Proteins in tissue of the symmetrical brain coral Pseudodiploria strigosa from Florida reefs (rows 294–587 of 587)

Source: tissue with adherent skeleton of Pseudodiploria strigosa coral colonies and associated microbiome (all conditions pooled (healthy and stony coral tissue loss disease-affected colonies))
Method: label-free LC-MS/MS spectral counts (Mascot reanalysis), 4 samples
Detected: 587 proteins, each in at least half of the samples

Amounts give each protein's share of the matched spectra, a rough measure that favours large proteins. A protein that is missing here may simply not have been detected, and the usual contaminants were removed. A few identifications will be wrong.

rank,id,protein,organism,amount (ppm),seen in
294,A0ABN8MDF2,Clathrin heavy chain,Porites evermanni,850,3/4
295,PMEA_00012855,Uncharacterized protein,Pocillopora meandrina,850,3/4
296,PMEA_00021138,Tight junction protein ZO-1-like,Pocillopora meandrina,850,3/4
297,PEVE_00037785,EF-hand domain-containing protein,Porites evermanni,850,3/4
298,PMEA_00033715,Translocon Sec61/SecY plug domain-containing protein,Pocillopora meandrina,850,3/4
299,PMEA_00011148,Integrin beta,Pocillopora meandrina,850,3/4
300,Eftud2,116 kDa U5 small nuclear ribonucleoprotein component,Stylophora pistillata,850,3/4
301,PEVE_00034773,Uncharacterized protein,Porites evermanni,850,3/4
302,A0A2B4SS65,Transcriptional activator protein Pur-alpha,Stylophora pistillata,850,3/4
303,P5673_009926,U2 small nuclear ribonucleoprotein B,Acropora cervicornis,840,2/4
304,A0A2B4RY29,mannose-1-phosphate guanylyltransferase,Stylophora pistillata,840,2/4
305,OS493_015981,isocitrate lyase,Desmophyllum pertusum,840,2/4
306,PMEA_00030315,ILEI/PANDER domain-containing protein,Pocillopora meandrina,840,2/4
307,PMEA_00022913,"Propionyl-CoA carboxylase alpha chain, mitochondrial",Pocillopora meandrina,720,2/4
308,P5673_016086,Calpain-9,Acropora cervicornis,720,2/4
309,P5673_001215,Uncharacterized protein,Acropora cervicornis,720,2/4
310,P5673_024385,Protein phosphatase 1A,Acropora cervicornis,720,2/4
311,Nnt,"NAD(P) transhydrogenase, mitochondrial",Stylophora pistillata,720,2/4
312,PMEA_00033197,Aldehyde dehydrogenase domain-containing protein,Pocillopora meandrina,720,2/4
313,RPS4,40S ribosomal protein S4,Desmophyllum pertusum,720,2/4
314,A0A9W9YK40,EH domain-containing protein 4,Desmophyllum pertusum,720,2/4
315,PEVE_00019361,Transaldolase,Porites evermanni,720,2/4
316,PMEA_00022264,Ubiquitin carboxyl-terminal hydrolase,Pocillopora meandrina,650,4/4
317,A0A2B4SRA2,Growth factor receptor-bound protein 2,Stylophora pistillata,650,3/4
318,Rps9,Small ribosomal subunit protein uS4,Stylophora pistillata,650,4/4
319,PEVE_00027251,Small ribosomal subunit protein uS17,Porites evermanni,650,4/4
320,RTN1,Reticulon-like protein,Desmophyllum pertusum,650,3/4
321,PMEA_00016565,CSD domain-containing protein,Pocillopora meandrina,650,4/4
322,NEMVEDRAFT_v1g237378,Dynein light chain roadblock,Nematostella vectensis,650,4/4
323,OS493_028721,Uncharacterized protein,Desmophyllum pertusum,650,3/4
324,A0A2B4SW75,Epsin-2,Stylophora pistillata,650,3/4
325,A0A2B4SNE7,Adaptin ear-binding coat-associated protein 2,Stylophora pistillata,650,4/4
326,GOT1,Aspartate aminotransferase,Stylophora pistillata,650,4/4
327,PMEA_00023668,Ribosomal protein,Pocillopora meandrina,650,3/4
328,PMEA_00000805,Lysine--tRNA ligase,Pocillopora meandrina,650,3/4
329,PEVE_00044506,Protein kinase domain-containing protein,Porites evermanni,650,4/4
330,A0AAD9R6W5,Ras-related protein Rab-35,Acropora cervicornis,650,4/4
331,AP2A2,AP-1 complex subunit gamma,Desmophyllum pertusum,650,4/4
332,P5673_002406,Aminopeptidase W07G4.4,Acropora cervicornis,650,3/4
333,eff,Ubiquitin-conjugating enzyme E2-17 kDa,Drosophila melanogaster,650,3/4
334,A0A2B4RYK6,40S ribosomal protein S27,Stylophora pistillata,650,4/4
335,SNZERR,pyridoxal 5'-phosphate synthase (glutamine hydrolyzing),Stylophora pistillata,650,3/4
336,P5673_015500,Villin-1,Acropora cervicornis,650,3/4
337,A0AAD9UVA4,Centrin-2,Acropora cervicornis,650,3/4
338,A0AAD9QP72,Small nuclear ribonucleoprotein Sm D1,Acropora cervicornis,650,3/4
339,PMEA_00018578,Protein disulfide-isomerase,Pocillopora meandrina,650,4/4
340,OS493_026605,Glutamate dehydrogenase,Desmophyllum pertusum,650,3/4
341,PMEA_00022829,Glutathione reductase,Pocillopora meandrina,650,4/4
342,PMEA_00034533,glutamyl aminopeptidase,Pocillopora meandrina,650,3/4
343,OS493_017785,glutamate carboxypeptidase II,Desmophyllum pertusum,650,3/4
344,PMEA_00010472,Thioredoxin domain-containing protein,Pocillopora meandrina,650,4/4
345,A0A2B4SHF5,Ras-related protein Rab-25,Stylophora pistillata,650,3/4
346,A0A2B4SQN8,GrpE protein homolog,Stylophora pistillata,650,3/4
347,PEVE_00015401,Ras GTPase-activating-like protein IQGAP1,Porites evermanni,650,3/4
348,PMEA_00027792,C2 domain-containing protein,Pocillopora meandrina,650,3/4
349,P5673_009938,glutamine--fructose-6-phosphate transaminase (isomerizing),Acropora cervicornis,650,4/4
350,rpl4b,60S ribosomal protein L4-B,Stylophora pistillata,650,4/4
351,A0ABN8MWT2,SAM domain-containing protein,Porites lobata,640,3/4
352,A0AAD9Q8T5,Xaa-Pro aminopeptidase P,Acropora cervicornis,640,3/4
353,MDH2,Malate dehydrogenase,Desmophyllum pertusum,640,3/4
354,PEVE_00028569,MOB kinase activator-like 1,Porites evermanni,640,3/4
355,A0A2B4RHH5,"Enoyl-CoA hydratase, mitochondrial",Stylophora pistillata,640,3/4
356,ImpL3,L-lactate dehydrogenase,Stylophora pistillata,640,3/4
357,OS493_031367,Glycolipid transfer protein domain-containing protein,Desmophyllum pertusum,640,3/4
358,PEVE_00044548,Protein transport protein Sec61 subunit beta,Porites evermanni,640,3/4
359,PLOB_00037555,Epidermal growth factor receptor substrate 15-like 1,Porites lobata,640,3/4
360,C7M84_001361,UMP-CMP kinase,Penaeus vannamei,640,3/4
361,PLOB_00008978,"Dynein heavy chain, cytoplasmic",Porites lobata,640,3/4
362,P5673_030021,Endoplasmic reticulum-Golgi intermediate compartment protein 1,Acropora cervicornis,640,3/4
363,C7M84_015493,Actin T2,Penaeus vannamei,640,3/4
364,isoc2,"Isochorismatase domain-containing protein 2, mitochondrial",Stylophora pistillata,640,3/4
365,PMEA_00027031,J domain-containing protein,Pocillopora meandrina,640,3/4
366,PMEA_00014126,26S proteasome regulatory subunit 8,Pocillopora meandrina,640,3/4
367,Arpc1a,Actin-related protein 2/3 complex subunit,Stylophora pistillata,640,3/4
368,PMEA_00011552,Bifunctional purine biosynthesis protein ATIC,Pocillopora meandrina,640,3/4
369,PMEA_00010816,GH18 domain-containing protein,Pocillopora meandrina,640,3/4
370,A0A2B4SQP1,Histone-binding protein RBBP7,Stylophora pistillata,640,3/4
371,OS493_035141,Peptidase A1 domain-containing protein,Desmophyllum pertusum,640,3/4
372,LOC118403582,Dolichyl-diphosphooligosaccharide--protein glycosyltransferase subunit STT3B,Branchiostoma floridae,640,3/4
373,PMEA_00031477,Pyruvate carboxylase,Pocillopora meandrina,640,3/4
374,PLOB_00043847,Importin N-terminal domain-containing protein,Porites lobata,640,3/4
375,A0A2B4RQ22,Tyrosine-protein kinase,Stylophora pistillata,640,3/4
376,Gipc1,PDZ domain-containing protein GIPC1,Stylophora pistillata,640,3/4
377,PEVE_00031656,Sodium/potassium-transporting ATPase subunit alpha,Porites evermanni,640,3/4
378,PLOB_00006633,GB1/RHD3-type G domain-containing protein,Porites lobata,580,2/4
379,A0ABN8N6G7,long-chain-fatty-acid--CoA ligase,Porites lobata,580,2/4
380,PMEA_00029120,V-type proton ATPase subunit,Pocillopora meandrina,580,2/4
381,PEVE_00003676,Uncharacterized protein,Porites evermanni,580,2/4
382,A0ABN8NG11,isocitrate lyase,Porites lobata,580,2/4
383,A0ABN8NRX3,Tyrosinase copper-binding domain-containing protein,Porites lobata,580,2/4
384,PLOB_00050163,Iminophenyl-pyruvate dimer synthase domain-containing protein,Porites lobata,580,2/4
385,A0ABN8R9T0,Amidase domain-containing protein,Porites lobata,580,2/4
386,A0A2B4RWV7,Pyruvate kinase,Stylophora pistillata,580,2/4
387,PEVE_00019588,Histidine kinase/HSP90-like ATPase domain-containing protein,Porites evermanni,580,2/4
388,PMEA_00027126,GH18 domain-containing protein,Pocillopora meandrina,580,2/4
389,OS493_011726,C2 domain-containing protein,Desmophyllum pertusum,580,2/4
390,PMEA_00019011,Coactosin-like protein,Pocillopora meandrina,580,2/4
391,A0AAU9XKM3,Dynein light chain 2,Pocillopora meandrina,580,2/4
392,PMEA_00007338,V-type proton ATPase subunit C,Pocillopora meandrina,580,2/4
393,CANX,Calnexin,Stylophora pistillata,580,2/4
394,rpl7a,60S ribosomal protein L7a,Stylophora pistillata,580,2/4
395,RPL6,Large ribosomal subunit protein eL6,Desmophyllum pertusum,580,2/4
396,PMEA_00012057,"Medium-chain acyl-CoA ligase ACSF2, mitochondrial",Pocillopora meandrina,570,3/4
397,esyt3,Extended synaptotagmin-3,Stylophora pistillata,570,3/4
398,FMOGS-OX3,Flavin-containing monooxygenase,Stylophora pistillata,570,3/4
399,A0A2B4S7H9,Serine/arginine-rich splicing factor 10,Stylophora pistillata,570,3/4
400,A0ABN8LXW7,26S proteasome non-ATPase regulatory subunit 1,Porites evermanni,570,3/4
401,PMEA_00019768,Long-chain-fatty-acid--CoA ligase,Pocillopora meandrina,570,3/4
402,PEVE_00033407,RNA helicase,Porites evermanni,570,3/4
403,PLOB_00018693,ER membrane protein complex subunit 2,Porites lobata,570,3/4
404,NSFL1C,NSFL1 cofactor p47,Desmophyllum pertusum,570,3/4
405,PEVE_00031660,Sodium/potassium-transporting ATPase subunit alpha,Porites evermanni,570,3/4
406,A0A2B4RSF8,Large ribosomal subunit protein uL14,Stylophora pistillata,570,3/4
407,A0ABN8LI21,17-beta-hydroxysteroid dehydrogenase 14,Porites evermanni,570,3/4
408,FUCA1_5,alpha-L-fucosidase,Desmophyllum pertusum,570,3/4
409,A0AAU9WIW7,Small ribosomal subunit protein uS12,Pocillopora meandrina,570,3/4
410,HADH,"Hydroxyacyl-coenzyme A dehydrogenase, mitochondrial",Stylophora pistillata,570,3/4
411,CDC42_2,Rho GTPase,Desmophyllum pertusum,570,3/4
412,A0AAU9XF83,26S proteasome non-ATPase regulatory subunit 8,Pocillopora meandrina,570,3/4
413,Phgdh,D-3-phosphoglycerate dehydrogenase,Stylophora pistillata,570,3/4
414,A0A2B4SWD0,Proteasome subunit alpha type,Stylophora pistillata,570,3/4
415,P5673_002537,Protein DD3-3,Acropora cervicornis,570,3/4
416,PMEA_00019265,V-type proton ATPase subunit D,Pocillopora meandrina,570,3/4
417,A0AAD9V8J6,V-type proton ATPase subunit E,Acropora cervicornis,570,3/4
418,A0ABN8M7B4,Calponin-homology (CH) domain-containing protein,Porites evermanni,570,3/4
419,Rps13,Small ribosomal subunit protein uS15,Stylophora pistillata,570,3/4
420,P5673_026332,5'-nucleotidase,Acropora cervicornis,570,3/4
421,A0ABN8MNR2,Uncharacterized protein,Porites evermanni,570,3/4
422,LOC118432508,Peptidyl-prolyl cis-trans isomerase,Branchiostoma floridae,570,3/4
423,A0A2B4RTB4,Large ribosomal subunit protein eL21,Stylophora pistillata,570,3/4
424,OS493_036248,Aminopeptidase,Desmophyllum pertusum,570,3/4
425,PMEA_00005099,Histidine kinase/HSP90-like ATPase domain-containing protein,Pocillopora meandrina,570,3/4
426,NEMVEDRAFT_v1g97737,Arrestin C-terminal-like domain-containing protein,Nematostella vectensis,570,3/4
427,A0AAU9XQ59,Eukaryotic translation initiation factor 3 subunit A,Pocillopora meandrina,570,3/4
428,Snx30,Sorting nexin-30,Stylophora pistillata,570,3/4
429,PMEA_00026193,Uncharacterized protein,Pocillopora meandrina,570,3/4
430,UBA1,E1 ubiquitin-activating enzyme,Stylophora pistillata,570,3/4
431,A0AAD9R7U1,Beta-glucuronidase,Acropora cervicornis,570,3/4
432,A0ABN8NYY7,GST C-terminal domain-containing protein,Porites lobata,570,3/4
433,NARS,asparagine--tRNA ligase,Stylophora pistillata,570,3/4
434,A0ABN8MFH4,Large ribosomal subunit protein eL14,Porites evermanni,570,3/4
435,OS493_000178,"Homogentisate 1,2-dioxygenase",Desmophyllum pertusum,570,3/4
436,OS493_030115,phosphoenolpyruvate mutase,Desmophyllum pertusum,570,3/4
437,trove2,60 kDa SS-A/Ro ribonucleoprotein,Stylophora pistillata,570,3/4
438,PMEA_00029159,Septin,Pocillopora meandrina,570,3/4
439,P5673_014959,Citrate transport protein,Acropora cervicornis,570,3/4
440,PDLIM5,PDZ and LIM domain protein 5,Stylophora pistillata,570,3/4
441,OS493_009735,Dystrophin,Desmophyllum pertusum,570,3/4
442,PMEA_00013695,Glycine cleavage system P protein,Pocillopora meandrina,570,3/4
443,A0AAU9XWC7,Small nuclear ribonucleoprotein Sm D2,Pocillopora meandrina,570,3/4
444,PEVE_00024848,BTB domain-containing protein,Porites evermanni,570,3/4
445,A0A2B4RQA6,U6 snRNA-associated Sm-like protein LSm2,Stylophora pistillata,570,3/4
446,PMEA_00022885,Ferritin,Pocillopora meandrina,570,3/4
447,NPEPL1,Aminopeptidase npepl1,Desmophyllum pertusum,570,3/4
448,AWC38_SpisGene3182,Eukaryotic translation initiation factor 3 subunit M,Stylophora pistillata,570,3/4
449,A0AAU9X637,Sodium/glucose cotransporter 4,Pocillopora meandrina,570,3/4
450,SEC22B,Vesicle-trafficking protein SEC22b,Desmophyllum pertusum,570,3/4
451,A0AAU9WMZ7,Amino acid transporter,Pocillopora meandrina,570,3/4
452,PMEA_00028210,GED domain-containing protein,Pocillopora meandrina,570,3/4
453,PMEA_00008027,Serpin domain-containing protein,Pocillopora meandrina,570,3/4
454,A0ABN8NI04,rRNA 2'-O-methyltransferase fibrillarin,Porites lobata,570,3/4
455,PMEA_00025519,Peptidase M20 dimerisation domain-containing protein,Pocillopora meandrina,560,2/4
456,A0A2B4RUJ8,Transmembrane emp24 domain-containing protein 4,Stylophora pistillata,560,2/4
457,A0A2B4S3C1,histidine--tRNA ligase,Stylophora pistillata,560,2/4
458,PMEA_00010692,"Asparagine--tRNA ligase, cytoplasmic",Pocillopora meandrina,560,2/4
459,A0A2B4SG92,40S ribosomal protein S5,Stylophora pistillata,560,2/4
460,A0A2B4SH89,histone deacetylase,Stylophora pistillata,560,2/4
461,P5673_000511,Unconventional myosin IC,Acropora cervicornis,560,2/4
462,A0AAD9V5E1,Splicing factor 3B subunit 1,Acropora cervicornis,560,2/4
463,A0A2B4S1V7,coproporphyrinogen oxidase,Stylophora pistillata,560,2/4
464,P5673_028037,RuvB-like helicase,Acropora cervicornis,560,2/4
465,PMEA_00016865,Mitochondrial 2-oxoglutarate/malate carrier protein,Pocillopora meandrina,560,2/4
466,PMEA_00024470,TOG domain-containing protein,Pocillopora meandrina,560,2/4
467,OS493_003679,Aminopeptidase,Desmophyllum pertusum,560,2/4
468,PEVE_00020339,proton-translocating NAD(P)(+) transhydrogenase,Porites evermanni,560,2/4
469,PEVE_00030013,Hydroxysteroid dehydrogenase-like protein 2,Porites evermanni,560,2/4
470,A0A2B4S4W6,Catenin beta,Stylophora pistillata,560,2/4
471,PMEA_00018481,Upf1 domain-containing protein,Pocillopora meandrina,560,2/4
472,P5673_000987,"Very long-chain specific acyl-CoA dehydrogenase, mitochondrial",Acropora cervicornis,560,2/4
473,PEVE_00037598,T-complex protein 1 subunit epsilon,Porites evermanni,560,2/4
474,PMEA_00005733,Calcium-transporting ATPase,Pocillopora meandrina,560,2/4
475,AWC38_SpisGene18195,Bifunctional 3'-phosphoadenosine 5'-phosphosulfate synthase,Stylophora pistillata,560,2/4
476,PMEA_00022171,Sarcosine dehydrogenase,Pocillopora meandrina,560,2/4
477,A0AAU9WE68,mitogen-activated protein kinase,Pocillopora meandrina,360,2/4
478,PLOB_00021531,Aldehyde dehydrogenase domain-containing protein,Porites lobata,360,2/4
479,PMEA_00003853,TIR domain-containing protein,Pocillopora meandrina,360,2/4
480,PMEA_00035226,Talin-2,Pocillopora meandrina,360,2/4
481,A0ABN8N327,Tubulin polymerization-promoting protein family member 2,Porites evermanni,360,2/4
482,C7M84_001187,Troponin I,Penaeus vannamei,360,2/4
483,A0A2B4RDT0,RuvB-like helicase,Stylophora pistillata,360,2/4
484,C7A639,"Sarcoplasmic calcium-binding protein, alpha chain",Penaeus vannamei,360,2/4
485,A0A2B4RT25,Poly(U)-binding-splicing factor PUF60,Stylophora pistillata,360,2/4
486,C7M84_008818,"Sarcoplasmic calcium-binding protein, beta chain",Penaeus vannamei,360,2/4
487,PEVE_00033813,Annexin,Porites evermanni,360,2/4
488,PLOB_00034786,Uncharacterized protein,Porites lobata,360,2/4
489,A0AAD9QL59,Transmembrane 9 superfamily member,Acropora cervicornis,360,2/4
490,A0ABN8S7I0,Band 7 domain-containing protein,Porites evermanni,360,2/4
491,PMEA_00034906,Protein transport protein Sec31A,Pocillopora meandrina,360,2/4
492,OS493_004787,Uncharacterized protein,Desmophyllum pertusum,360,2/4
493,P5673_019148,Chaperone protein DnaK,Acropora cervicornis,360,2/4
494,P5673_022215,small monomeric GTPase,Acropora cervicornis,360,2/4
495,A0ABN8LLB6,Histone H2B,Porites evermanni,360,2/4
496,A0AAD9V3F8,non-specific serine/threonine protein kinase,Acropora cervicornis,360,2/4
497,HSPA4L,Heat shock 70 kDa protein 4L,Desmophyllum pertusum,360,2/4
498,A0A2B4RUN6,Eukaryotic translation initiation factor 3 subunit E,Stylophora pistillata,360,2/4
499,A0AAD9VEG6,Neutrophil cytosol factor 2,Acropora cervicornis,360,2/4
500,PEVE_00032137,EF-hand domain-containing protein,Porites evermanni,360,2/4
501,PMEA_00001740,Protein lin-7 homolog,Pocillopora meandrina,360,2/4
502,B6RHH5,Pyruvate kinase,Penaeus vannamei,360,2/4
503,PMEA_00015584,Alpha-glucosidase,Pocillopora meandrina,360,2/4
504,P5673_007374,"Persulfide dioxygenase ETHE1, mitochondrial",Acropora cervicornis,360,2/4
505,PMEA_00013350,Exportin-1,Pocillopora meandrina,360,2/4
506,A0AAU9X5D4,ADP-ribosylation factor-like protein 8B,Pocillopora meandrina,360,2/4
507,P5673_024600,Copine-3,Acropora cervicornis,360,2/4
508,P5673_001601,Profilin,Acropora cervicornis,360,2/4
509,A0AAD9QEY3,26S proteasome non-ATPase regulatory subunit 14,Acropora cervicornis,360,2/4
510,PMEA_00004955,Vesicle-fusing ATPase,Pocillopora meandrina,360,2/4
511,PLOB_00031824,EF-hand domain-containing protein,Porites lobata,360,2/4
512,LMNB1,Lamin-B1,Stylophora pistillata,360,2/4
513,ERP29,Endoplasmic reticulum resident protein 29,Desmophyllum pertusum,360,2/4
514,P5673_002258,Small ribosomal subunit protein RACK1,Acropora cervicornis,360,2/4
515,ass1,Argininosuccinate synthase,Stylophora pistillata,360,2/4
516,TTN,non-specific serine/threonine protein kinase,Stylophora pistillata,360,2/4
517,A0ABN8MT19,WD repeat-containing protein 1,Porites lobata,360,2/4
518,PEVE_00005158,TROVE domain-containing protein,Porites evermanni,290,2/4
519,cat2,4-hydroxybutyrate coenzyme A transferase,Stylophora pistillata,290,2/4
520,A0A2B4SKW7,GDP-fucose protein O-fucosyltransferase 2,Stylophora pistillata,290,2/4
521,A0ABN8LFU9,Small ribosomal subunit protein eS7,Porites evermanni,290,2/4
522,PLOB_00041239,Heat shock protein 60,Porites lobata,290,2/4
523,A0A9W9ZZN9,Transmembrane emp24 domain-containing protein 10,Desmophyllum pertusum,290,2/4
524,P5673_016116,Dipeptidyl peptidase 3,Acropora cervicornis,290,2/4
525,A0AAD9PWT6,Anoctamin,Acropora cervicornis,290,2/4
526,PEVE_00033822,T-complex protein 1 subunit beta,Porites evermanni,290,2/4
527,ACT11,Actin-11,Arabidopsis thaliana,290,2/4
528,MYH3,Myosin-3,Desmophyllum pertusum,290,2/4
529,A0ABN8LMV6,4-hydroxyphenylpyruvate dioxygenase,Porites evermanni,290,2/4
530,ARPC2_2,Arp2/3 complex 34 kDa subunit,Desmophyllum pertusum,290,2/4
531,PMEA_00027753,Superoxide dismutase,Pocillopora meandrina,290,2/4
532,PMEA_00007510,Nck-associated protein 1,Pocillopora meandrina,290,2/4
533,RPN2,Dolichyl-diphosphooligosaccharide--protein glycosyltransferase subunit 2,Desmophyllum pertusum,290,2/4
534,A0ABN8PNA4,Catalase,Porites lobata,290,2/4
535,PLOB_00007217,alpha-mannosidase,Porites lobata,290,2/4
536,PMEA_00028689,EF-hand domain-containing protein,Pocillopora meandrina,290,2/4
537,P5673_004611,"ATP synthase peripheral stalk subunit OSCP, mitochondrial",Acropora cervicornis,290,2/4
538,OS493_000593,Dolichyl-diphosphooligosaccharide--protein glycosyltransferase 48 kDa subunit,Desmophyllum pertusum,290,2/4
539,MED9,Multifunctional fusion protein,Pocillopora meandrina,290,2/4
540,A0ABN8NVG9,EF-hand domain-containing protein,Porites lobata,290,2/4
541,OS493_020195,FERM domain-containing protein,Desmophyllum pertusum,290,2/4
542,Flo-1,Flotillin-1,Stylophora pistillata,290,2/4
543,PLOB_00006418,Plastin-3,Porites lobata,290,2/4
544,PMEA_00002657,Major vault protein,Pocillopora meandrina,290,2/4
545,PMEA_00029035,Xaa-Pro dipeptidase,Pocillopora meandrina,290,2/4
546,DPYS,dihydropyrimidinase,Stylophora pistillata,290,2/4
547,P5673_020007,Rootletin,Acropora cervicornis,290,2/4
548,Sptan1,"Spectrin alpha chain, non-erythrocytic 1",Stylophora pistillata,290,2/4
549,A0ABN8M601,Alpha-soluble NSF attachment protein,Porites evermanni,290,2/4
550,PLOB_00000658,Enoyl reductase (ER) domain-containing protein,Porites lobata,290,2/4
551,A0ABN8PQG7,DUF4476 domain-containing protein,Porites evermanni,290,2/4
552,P5673_018368,Stomatin-like protein 2,Acropora cervicornis,290,2/4
553,PLOB_00003382,EF-hand domain-containing protein,Porites lobata,290,2/4
554,A0A9W9YVF0,Marginal zone B and B1-cell-specific protein,Desmophyllum pertusum,290,2/4
555,PMEA_00013097,Haloacid dehalogenase-like hydrolase domain-containing protein 3,Pocillopora meandrina,290,2/4
556,PEVE_00007985,Myosin heavy chain,Porites evermanni,290,2/4
557,A0A2B4RQU1,Glycosyl transferase family 1 domain-containing protein,Stylophora pistillata,290,2/4
558,PEVE_00007167,Calreticulin,Porites evermanni,290,2/4
559,A0ABN8LKK6,trans-L-3-hydroxyproline dehydratase,Porites evermanni,290,2/4
560,PMEA_00004253,Mitochondrial enolase superfamily member 1,Pocillopora meandrina,290,2/4
561,Llgl1,Lethal(2) giant larvae protein-like 1,Stylophora pistillata,290,2/4
562,PMEA_00033680,non-specific serine/threonine protein kinase,Pocillopora meandrina,290,2/4
563,PMEA_00028251,Uncharacterized protein,Pocillopora meandrina,280,2/4
564,His2A,Histone H2A,Drosophila melanogaster,280,2/4
565,A0A2B4RT34,Pre-mRNA-processing factor 39,Stylophora pistillata,280,2/4
566,Rpt2,26S protease regulatory subunit 4,Stylophora pistillata,280,2/4
567,PMEA_00027608,"Methionine--tRNA ligase, cytoplasmic",Pocillopora meandrina,280,2/4
568,PMEA_00003646,non-specific serine/threonine protein kinase,Pocillopora meandrina,280,2/4
569,A0A2B4S2Q5,Alpha-parvin,Stylophora pistillata,280,2/4
570,PMEA_00001264,PLAT domain-containing protein,Pocillopora meandrina,280,2/4
571,A0ABN8LXN1,EF-hand domain-containing protein,Porites evermanni,280,2/4
572,A0A2B4S2R7,"Dihydrolipoyllysine-residue succinyltransferase component of 2-oxoglutarate dehydrogenase complex, mitochondrial",Stylophora pistillata,280,2/4
573,PMEA_00033345,Dolichyl-diphosphooligosaccharide--protein glycosyltransferase subunit 1,Pocillopora meandrina,280,2/4
574,A0A2B4S5S0,14-3-3 protein beta/alpha,Stylophora pistillata,280,2/4
575,PMEA_00022887,4a-hydroxytetrahydrobiopterin dehydratase,Pocillopora meandrina,280,2/4
576,CAP1,Adenylyl cyclase-associated protein,Stylophora pistillata,280,2/4
577,TKT,Transketolase,Stylophora pistillata,280,2/4
578,Myh2,Myosin-2,Mus musculus,280,2/4
579,PLOB_00019241,Calponin-homology (CH) domain-containing protein,Porites lobata,280,2/4
580,PMEA_00032250,Serine/threonine protein phosphatase 2A regulatory subunit,Pocillopora meandrina,280,2/4
581,A0ABN8N222,Methionine adenosyltransferase 2 subunit beta,Porites lobata,280,2/4
582,P83863,Histone H2B,Penaeus vannamei,280,2/4
583,A0ABN8RHR4,T-complex protein 1 subunit theta,Porites lobata,280,2/4
584,AWC38_SpisGene7355,Allene oxide synthase-lipoxygenase protein,Stylophora pistillata,280,2/4
585,A0AAD9PWB4,ornithine carbamoyltransferase,Acropora cervicornis,280,2/4
586,A0A2B4SB56,Endophilin-B1,Stylophora pistillata,280,2/4
587,P5673_002964,Myosin heavy chain,Acropora cervicornis,280,2/4